Zea mays Peroxidase 42 (PER42)

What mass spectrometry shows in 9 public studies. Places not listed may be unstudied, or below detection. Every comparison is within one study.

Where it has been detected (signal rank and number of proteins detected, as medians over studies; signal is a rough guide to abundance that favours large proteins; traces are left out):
• leaf  rank 310 of 1400 (2 studies, 130 to 490)
• root  rank 500 of 1200 (5 studies, 36 to 2800)
• root (Zea mays with Herbaspirillum seropedicae)  rank 500 of 1000 (1 study)

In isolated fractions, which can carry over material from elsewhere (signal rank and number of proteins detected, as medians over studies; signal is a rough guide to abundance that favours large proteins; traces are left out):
• root apoplast, apoplastic fluid  rank 88 of 1200 (1 study)
• leaf, depleted of abundant proteins  rank 180 of 2100 (1 study)
• root, soluble fraction  rank 180 of 1100 (1 study)

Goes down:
• leaves of popcorn maize seedlings of the osmotic-sensitive inbred line 1877-3; PEG osmotic stress vs control in sensitive line: 37x (n=3)